**Proteins of Schizophyllum commune mycelium grown in liquid malt extract medium (1 to 212 of 1484)**

Schizophyllum commune, the split-gill mushroom, is a white-rot basidiomycete that colonises dead wood and is known for secreting the β-glucan schizophyllan. A wild isolate was grown as mycelium in static liquid malt extract culture, then freeze-dried and ground in liquid nitrogen. Proteins were extracted in more than one way, as a Tris-buffer soluble fraction, a urea-solubilised insoluble fraction and a TCA-precipitated extract, and these were combined here to give a broad view of the mycelial proteome.

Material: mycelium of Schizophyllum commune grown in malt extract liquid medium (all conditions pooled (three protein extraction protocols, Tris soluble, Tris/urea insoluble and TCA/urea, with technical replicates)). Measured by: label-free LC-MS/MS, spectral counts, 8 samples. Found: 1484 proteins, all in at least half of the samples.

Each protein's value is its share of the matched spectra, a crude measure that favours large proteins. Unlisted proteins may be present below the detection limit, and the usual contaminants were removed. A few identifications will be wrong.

gene	accession	description	share (%)	detected_in
SCHCODRAFT_74624	D8PX23	Heat shock protein HSS1	0.74	8/8
SCHCODRAFT_72595	D8PM07	phosphopyruvate hydratase	0.68	8/8
SCHCODRAFT_15883	D8Q5H7	L-tyrosine decarboxylase C-terminal domain-containing protein	0.67	8/8
SCHCODRAFT_254959	D8PPJ8	5-methyltetrahydropteroyltriglutamate--homocysteine S-methyltransferase	0.58	8/8
GPD	P32638	Glyceraldehyde-3-phosphate dehydrogenase	0.57	8/8
SCHCODRAFT_63281	D8PQL2	14-3-3 protein	0.56	8/8
SCHCODRAFT_76183	D8Q1L8	phosphoglucomutase (alpha-D-glucose-1,6-bisphosphate-dependent)	0.53	8/8
SCHCODRAFT_10496	D8PWQ7	Glycosyltransferase family 4 protein	0.53	8/8
SCHCODRAFT_73326	D8PR71	Elongation factor 2	0.51	8/8
SCHCODRAFT_84878	D8PXY7	Transaldolase	0.5	8/8
SCHCODRAFT_81761	D8PX97	Uncharacterized protein	0.5	8/8
SCHCODRAFT_65881	D8PWT0	Heat-shock protein 90	0.48	8/8
SCHCODRAFT_85868	D8QDU8	Adenosylhomocysteinase	0.48	8/8
SCHCODRAFT_13226	D8PMS0	6-phosphogluconate dehydrogenase, decarboxylating	0.47	8/8
SCHCODRAFT_81376	D8PWX7	Expressed protein	0.46	8/8
SCHCODRAFT_65406	D8PV98	ATP synthase subunit beta	0.46	8/8
SCHCODRAFT_82538	D8Q825	Chaperonin GroL	0.44	8/8
SCHCODRAFT_85085	D8Q215	Transitional endoplasmic reticulum ATPase	0.44	8/8
SCHCODRAFT_78811	D8QEN1	ATP citrate synthase	0.43	8/8
SCHCODRAFT_75872	D8Q3K4	Pyruvate carboxylase	0.43	8/8
SCHCODRAFT_84220	D8PRD5	inorganic diphosphatase	0.42	8/8
SCHCODRAFT_83241	D8QFE0	Alpha-1,4 glucan phosphorylase	0.42	8/8
SCHCODRAFT_255134	D8PS66	Peptide hydrolase	0.42	8/8
SCHCODRAFT_83849	D8PRF6	Aldehyde dehydrogenase domain-containing protein	0.41	8/8
SCHCODRAFT_82184	D8Q3X0	Fatty acid synthase subunit alpha	0.4	7/8
SCHCODRAFT_82266	D8Q4R0	Transketolase-like pyrimidine-binding domain-containing protein	0.4	8/8
SCHCODRAFT_71461	D8QM05	Triosephosphate isomerase	0.39	8/8
SCHCODRAFT_71606	D8PNG3	Multifunctional fusion protein	0.39	8/8
SCHCODRAFT_69395	D8QBE9	Heat shock protein 70	0.38	8/8
SCHCODRAFT_65817	D8PWL0	Heat shock protein 70	0.37	8/8
SCHCODRAFT_52674	D8PXJ2	Dipeptidyl-peptidase V	0.36	8/8
SCHCODRAFT_82692	D8Q9D5	malate synthase	0.36	8/8
SCHCODRAFT_256946	D8Q1P7	Uncharacterized protein	0.35	8/8
SCHCODRAFT_81694	D8PZZ5	Endoplasmic reticulum chaperone BiP	0.35	8/8
SCHCODRAFT_85910	D8QEF4	Enoyl reductase (ER) domain-containing protein	0.35	8/8
SCHCODRAFT_66738	D8Q077	Isocitrate lyase	0.33	8/8
TEF1	O42820	Elongation factor 1-alpha	0.31	8/8
SCHCODRAFT_60330	D8QGJ4	alpha-mannosidase	0.31	8/8
SCHCODRAFT_74370	D8PW86	Phosphoglycerate kinase	0.31	8/8
SCHCODRAFT_257434	D8Q7K1	Carbohydrate-binding module family 13 protein	0.3	8/8
SCHCODRAFT_74436	D8PWE6	Nucleoside diphosphate kinase	0.3	8/8
SCHCODRAFT_65792	D8PWI9	Aminopeptidase	0.29	8/8
SCHCODRAFT_109852	D8Q7S3	Carbohydrate-binding module family 13 protein	0.29	8/8
SCHCODRAFT_256304	D8PU51	Glycoside hydrolase family 3 protein	0.29	8/8
beta-fg	D8PP84	Uncharacterized protein beta-fg	0.28	7/8
SCHCODRAFT_73013	D8PP95	Pyruvate kinase	0.28	8/8
SCHCODRAFT_61796	D8QK07	Aconitate hydratase, mitochondrial	0.28	8/8
SCHCODRAFT_68837	D8Q8S8	Formate dehydrogenase	0.28	8/8
SCHCODRAFT_73465	D8PRT0	Tricalbin	0.28	8/8
ubi4	D8PK80	Uncharacterized protein ubi4	0.28	8/8
SCHCODRAFT_84612	D8PT51	Superoxide dismutase	0.28	8/8
SCHCODRAFT_79031	D8QG57	EF1_GNE domain-containing protein	0.28	8/8
SCHCODRAFT_80812	D8PQ92	Alpha-galactosidase	0.27	8/8
SCHCODRAFT_71897	D8PQ40	Peptidase A1 domain-containing protein	0.27	8/8
SCHCODRAFT_80005	D8QLU7	Calmodulin	0.27	8/8
ACT1/ACT2	Q9Y702	Actin-1	0.27	8/8
SCHCODRAFT_49745	D8PM92	Proteasome alpha-type subunits domain-containing protein	0.26	8/8
SCHCODRAFT_85988	D8QFS7	Malate dehydrogenase	0.26	8/8
SCHCODRAFT_66042	D8PSS0	E3 ubiquitin ligase complex SCF subunit	0.26	8/8
SCHCODRAFT_71301	D8QLH9	Malate dehydrogenase	0.26	8/8
SCHCODRAFT_72403	D8PKV1	Ubiquitin-activating enzyme E1 C-terminal domain-containing protein	0.26	8/8
SCHCODRAFT_62980	D8PNX3	Uncharacterized protein	0.26	8/8
SCHCODRAFT_82788	D8QAB1	Peptidase S8/S53 domain-containing protein	0.25	8/8
SCHCODRAFT_11038	D8Q198	Heme peroxidase	0.25	8/8
SCHCODRAFT_63192	D8PQ25	Translationally-controlled tumor protein homolog	0.25	8/8
SCHCODRAFT_73133	D8PQ53	ARM repeat-containing protein	0.25	6/8
SCHCODRAFT_70914	D8QIX7	Phosphoglycerate mutase-like protein	0.25	8/8
SCHCODRAFT_86168	D8QJD6	60S ribosomal protein L8	0.24	7/8
SCHCODRAFT_75321	D8PZY3	Fructose-bisphosphate aldolase	0.24	8/8
SCHCODRAFT_86036	D8QGV7	Plasma membrane ATPase	0.24	8/8
SCHCODRAFT_69726	D8QCS5	Guanine nucleotide binding protein beta subunit	0.24	8/8
SCHCODRAFT_80432	D8PS62	3-isopropylmalate dehydrogenase	0.24	8/8
SCHCODRAFT_82854	D8QB51	Phosphoenolpyruvate carboxykinase (ATP)	0.23	8/8
SCHCODRAFT_232651	D8PSH1	SHSP domain-containing protein	0.23	8/8
SCHCODRAFT_80517	D8PLC8	60S ribosomal protein L3	0.23	8/8
SCHCODRAFT_75760	D8Q322	ATP synthase subunit alpha	0.23	8/8
TUB-2	P30668	Tubulin beta chain	0.23	8/8
SCHCODRAFT_71060	D8QK88	Voltage-dependent ion-selective channel	0.23	8/8
SCHCODRAFT_78688	D8QE58	Glucose-6-phosphate isomerase	0.22	8/8
SCHCODRAFT_78455	D8QD65	glutamine--fructose-6-phosphate transaminase (isomerizing)	0.22	8/8
SCHCODRAFT_77042	D8Q779	Uncharacterized protein	0.22	7/8
SCHCODRAFT_58082	D8Q972	General stress protein FMN-binding split barrel domain-containing protein	0.22	6/8
ADK	O93919	Adenosine kinase	0.22	8/8
SCHCODRAFT_63209	D8PQ43	Protein disulfide-isomerase	0.22	8/8
SCHCODRAFT_65657	D8PW50	Aldehyde dehydrogenase domain-containing protein	0.21	8/8
SCHCODRAFT_63403	D8PRF8	Proteasome subunit alpha type	0.21	8/8
SCHCODRAFT_11483	D8Q8E0	Peptidase M20 dimerisation domain-containing protein	0.21	8/8
SCHCODRAFT_255623	D8PRV6	Rab GDP dissociation inhibitor	0.21	8/8
SCHCODRAFT_15706	D8Q486	Oxalate oxidase	0.21	8/8
SCHCODRAFT_258939	D8QLI5	Tail specific protease domain-containing protein	0.21	8/8
SCHCODRAFT_69850	D8QD83	Glutamate dehydrogenase	0.21	8/8
SCHCODRAFT_83802	D8PQ19	60S ribosomal protein L4 C-terminal domain-containing protein	0.2	8/8
SCHCODRAFT_66695	D8Q018	Peptidase M3A/M3B catalytic domain-containing protein	0.2	8/8
SCHCODRAFT_78485	D8QD99	Pyruvate decarboxylase	0.2	8/8
SCHCODRAFT_68355	D8Q732	Septin-type G domain-containing protein	0.2	8/8
SCHCODRAFT_77069	D8Q7B6	Extracellular metalloproteinase	0.2	8/8
SCHCODRAFT_63179	D8PQ17	Ribosomal protein L5 eukaryotic C-terminal domain-containing protein	0.2	8/8
SCHCODRAFT_67333	D8Q0R6	argininosuccinate synthase	0.2	8/8
SCHCODRAFT_83954	D8PKY9	Short-chain dehydrogenase	0.19	8/8
SCHCODRAFT_82230	D8Q4E6	Rieske domain-containing protein	0.19	8/8
SCHCODRAFT_84144	D8PPS3	KH type-2 domain-containing protein	0.19	8/8
SCHCODRAFT_69286	D8QAR0	CCT-theta	0.19	6/8
SCHCODRAFT_77509	D8Q8W0	Alpha-amylase	0.19	8/8
SCHCODRAFT_255144	D8PJT6	Ribosome maturation protein SDO1/SBDS N-terminal domain-containing protein	0.19	7/8
SCHCODRAFT_76530	D8Q4D5	chitin deacetylase	0.19	6/8
SCHCODRAFT_66348	D8PUK9	Glycoside hydrolase family 31 protein	0.18	8/8
SCHCODRAFT_78186	D8QC11	UTP--glucose-1-phosphate uridylyltransferase	0.18	8/8
SCHCODRAFT_79232	D8QHA4	NADP-dependent oxidoreductase domain-containing protein	0.18	8/8
SCHCODRAFT_66501	D8PZA5	NAD-specific glutamate dehydrogenase	0.18	8/8
SCHCODRAFT_79386	D8QI38	Glucose-methanol-choline oxidoreductase N-terminal domain-containing protein	0.18	8/8
RPS0	D8QBL6	40S ribosomal protein S0	0.18	8/8
SCHCODRAFT_63127	D8PPW2	60S ribosomal protein L6	0.18	8/8
SCHCODRAFT_255617	D8PRV0	Acetohydroxy-acid reductoisomerase	0.18	8/8
SCHCODRAFT_81799	D8PXL1	Phosphotransferase	0.18	8/8
SCHCODRAFT_255287	D8PM46	Het-C-domain-containing protein	0.18	8/8
SCHCODRAFT_16582	D8QA54	Heat shock protein 70	0.18	8/8
SCHCODRAFT_67134	D8Q378	Glycoside hydrolase family 13 protein	0.17	8/8
SCHCODRAFT_84820	D8PX45	Thiamine thiazole synthase	0.17	8/8
SCHCODRAFT_258204	D8QDS9	Serine hydroxymethyltransferase	0.17	8/8
TUB-1B	P49742	Tubulin alpha-1B chain	0.17	6/8
SCHCODRAFT_74447	D8PWF8	Transketolase	0.17	8/8
SCHCODRAFT_85263	D8Q5T1	60S acidic ribosomal protein P0	0.17	8/8
SCHCODRAFT_66927	D8PXM9	Importin N-terminal domain-containing protein	0.17	6/8
SCHCODRAFT_72421	D8PKW6	S-(hydroxymethyl)glutathione dehydrogenase	0.17	8/8
SCHCODRAFT_70015	D8QDX5	Aldehyde dehydrogenase domain-containing protein	0.17	8/8
SCHCODRAFT_11112	D8Q239	Lipid droplet-associated perilipin protein	0.17	6/8
SCHCODRAFT_74390	D8PW96	VWFA domain-containing protein	0.16	8/8
SCHCODRAFT_67449	D8Q191	Dihydroxyacetone kinase	0.16	8/8
SCHCODRAFT_37473	D8Q227	HAD-like protein	0.16	8/8
SCHCODRAFT_67288	D8Q0L2	Epoxide hydrolase N-terminal domain-containing protein	0.16	8/8
RPS1	D8PR32	40S ribosomal protein S1	0.16	8/8
SCHCODRAFT_72546	D8PLV8	Pentulose kinase	0.16	8/8
SCHCODRAFT_78465	D8QD75	26S proteasome regulatory subunit RPN1	0.16	8/8
SCHCODRAFT_79114	D8QGN2	40S ribosomal protein S6	0.16	8/8
SCHCODRAFT_86015	D8QGE6	Elongation factor 1-gamma	0.16	8/8
SCHCODRAFT_62959	D8PNV3	CipC protein	0.16	8/8
SCHCODRAFT_67855	D8Q496	Thioredoxin domain-containing protein	0.16	8/8
SCHCODRAFT_69628	D8QCA2	Amidohydrolase-related domain-containing protein	0.16	8/8
SCHCODRAFT_13187	D8PMK7	Calnexin	0.16	8/8
SCHCODRAFT_71498	D8QM57	Cyclopropane-fatty-acyl-phospholipid synthase	0.16	8/8
SCHCODRAFT_257323	D8Q6Q7	xylan 1,4-beta-xylosidase	0.16	8/8
SCHCODRAFT_76052	D8Q145	40S ribosomal protein S4	0.15	8/8
SCHCODRAFT_257519	D8Q837	PABS domain-containing protein	0.15	8/8
SCHCODRAFT_48740	D8PPX0	Pyruvate dehydrogenase E1 component subunit beta	0.15	8/8
SCHCODRAFT_256599	D8PXE8	Peptidase S28	0.15	8/8
SCHCODRAFT_68110	D8Q5B8	FAD/NAD(P)-binding domain-containing protein	0.15	8/8
SCHCODRAFT_76684	D8Q508	Glutamate decarboxylase	0.15	8/8
SCHCODRAFT_81665	D8PZN4	oxoglutarate dehydrogenase (succinyl-transferring)	0.15	5/8
SCHCODRAFT_79608	D8QJQ4	Dihydrolipoyl dehydrogenase	0.15	7/8
SCHCODRAFT_85627	D8QAG1	NADP-dependent oxidoreductase domain-containing protein	0.15	6/8
SCHCODRAFT_71789	D8PPJ5	Cerato-platanin	0.15	8/8
SCHCODRAFT_82292	D8Q525	Citrate synthase	0.15	8/8
SCHCODRAFT_70336	D8QFM9	Inosine-5'-monophosphate dehydrogenase	0.15	8/8
SCHCODRAFT_72943	D8PNT8	ADP/ATP translocase	0.15	6/8
SCHCODRAFT_84264	D8PSF2	NAD_binding_2 domain-containing protein	0.15	8/8
SCHCODRAFT_81752	D8PX59	AAA+ ATPase domain-containing protein	0.15	8/8
SCHCODRAFT_82269	D8Q4R6	Uncharacterized protein	0.14	6/8
SCHCODRAFT_81176	D8PVE7	Methenyltetrahydrofolate cyclohydrolase	0.14	7/8
SCHCODRAFT_80466	D8PK05	RRM domain-containing protein	0.14	8/8
SCHCODRAFT_67316	D8Q0Q0	Importin N-terminal domain-containing protein	0.14	6/8
SCHCODRAFT_63119	D8PPL4	Ribosomal protein L6 alpha-beta domain-containing protein	0.14	8/8
SCHCODRAFT_67642	D8Q223	Uncharacterized protein	0.14	8/8
SCHCODRAFT_85340	D8Q799	Thioredoxin domain-containing protein	0.14	8/8
SCHCODRAFT_255523	D8PQD1	Amine oxidase	0.14	8/8
SCHCODRAFT_68587	D8Q801	arginine--tRNA ligase	0.14	8/8
SCHCODRAFT_61489	D8QIL0	Peptidase M24 domain-containing protein	0.14	8/8
SCHCODRAFT_78163	D8QBY3	40S ribosomal protein S8	0.14	8/8
SCHCODRAFT_77428	D8Q8M9	S5 DRBM domain-containing protein	0.14	8/8
SCHCODRAFT_68699	D8Q693	NADH-ubiquinone oxidoreductase 78 kDa subunit, mitochondrial	0.14	7/8
SCHCODRAFT_51337	D8PSJ4	GFO_IDH_MocA domain-containing protein	0.14	8/8
SCHCODRAFT_83207	D8QER8	60S ribosomal protein L20	0.13	8/8
SCHCODRAFT_63729	D8PKW0	RanBD1 domain-containing protein	0.13	8/8
SCHCODRAFT_83551	D8QKB3	Actin-like ATPase domain-containing protein	0.13	8/8
SCHCODRAFT_50901	D8PWK8	Carboxypeptidase	0.13	8/8
SCHCODRAFT_79439	D8QIF0	Proline iminopeptidase	0.13	8/8
SCHCODRAFT_69673	D8QCI8	UTP--glucose-1-phosphate uridylyltransferase	0.13	8/8
SCHCODRAFT_255025	D8PQK1	Cytochrome b5 heme-binding domain-containing protein	0.13	8/8
SCHCODRAFT_78835	D8QEV1	Peptidyl-prolyl cis-trans isomerase	0.13	8/8
SCHCODRAFT_75173	D8PZE3	Mitochondrial processing peptidase beta subunit	0.13	8/8
SCHCODRAFT_81554	D8PU96	NADP-dependent oxidoreductase domain-containing protein	0.13	7/8
SCHCODRAFT_69166	D8QA32	asparagine--tRNA ligase	0.13	8/8
SCHCODRAFT_16826	D8QBZ9	Ribosomal protein S7 domain-containing protein	0.13	8/8
SCHCODRAFT_67009	D8PY32	Cofilin	0.13	8/8
SCHCODRAFT_63597	D8PJW4	Rho GDP-dissociation inhibitor	0.13	8/8
SCHCODRAFT_85274	D8Q5Y7	Macrofage activating glycoprotein	0.13	8/8
SCHCODRAFT_67637	D8Q220	ATP synthase subunit 4	0.13	8/8
ALA1	D8Q8F8	Alanine--tRNA ligase	0.13	8/8
SCHCODRAFT_75798	D8Q384	60S acidic ribosomal protein P2	0.13	8/8
SCHCODRAFT_84596	D8PSY8	NADP-dependent oxidoreductase domain-containing protein	0.13	8/8
SCHCODRAFT_11605	D8Q9G7	Proteasome subunit alpha type	0.12	8/8
SCHCODRAFT_108929	D8Q4M0	Carbohydrate-binding module family 13 protein	0.12	8/8
SCHCODRAFT_62845	D8PMV1	Uncharacterized protein	0.12	6/8
SCHCODRAFT_105378	D8PW09	Actin cytoskeleton-regulatory complex protein pan1	0.12	6/8
SCHCODRAFT_15241	D8Q3G5	Cytochrome c domain-containing protein	0.12	8/8
SCHCODRAFT_79193	D8QH56	Homoserine dehydrogenase	0.12	8/8
SCHCODRAFT_80259	D8PPX2	Glutamine synthetase	0.12	6/8
SCHCODRAFT_57589	D8Q9M3	Glucoamylase ARB_02327-1	0.12	7/8
SCHCODRAFT_77271	D8Q854	threonine--tRNA ligase	0.12	8/8
SCHCODRAFT_67750	D8Q3U2	Thioredoxin domain-containing protein	0.12	8/8
SCHCODRAFT_69740	D8QCU6	ABC transporter	0.12	8/8
SCHCODRAFT_235963	D8Q9B4	Alpha/beta hydrolase fold-3 domain-containing protein	0.12	8/8
SCHCODRAFT_66607	D8PZN6	T-complex protein 1 subunit gamma	0.12	6/8
SCHCODRAFT_68943	D8Q944	dihydroxy-acid dehydratase	0.12	8/8
SCHCODRAFT_55322	D8Q3P4	NADP-dependent oxidoreductase domain-containing protein	0.12	7/8
SCHCODRAFT_258522	D8QH34	Mandelate racemase/muconate lactonizing enzyme C-terminal domain-containing protein	0.12	8/8
SCHCODRAFT_78975	D8QFQ3	Eukaryotic translation initiation factor 5A	0.12	6/8
SCHCODRAFT_63821	D8PLH8	Ribosomal protein L18e/L15P domain-containing protein	0.12	8/8
SCHCODRAFT_71602	D8PNF6	Carbohydrate-binding module family 13 protein	0.12	8/8
SCHCODRAFT_231700	D8PSE3	Uncharacterized protein	0.12	6/8
SCHCODRAFT_74697	D8PSQ5	60S ribosomal protein L7	0.12	8/8
SCHCODRAFT_75880	D8Q3L7	Clathrin heavy chain	0.12	6/8
SCHCODRAFT_255409	D8PNS7	Phosphoacetylglucosamine mutase	0.12	8/8

Glycolytic enzymes such as enolase, glyceraldehyde-3-phosphate dehydrogenase, triosephosphate isomerase, phosphoglycerate kinase and pyruvate kinase rank near the top, along with chaperones (Hsp70, Hsp90, HSS1, BiP) and translation elongation factors. The glyoxylate-cycle enzymes isocitrate lyase and malate synthase are also prominent, as are methionine-cycle enzymes (cobalamin-independent methionine synthase, adenosylhomocysteinase) and pentose phosphate pathway enzymes. Values are each protein's share of total spectral counts, not absolute amounts, and the replicates are technical repeats from a single mycelium batch, not independent cultures. Because the extraction methods favour different cellular compartments, a protein's rank partly reflects how readily it is extracted, not only how much of it is in the mycelium.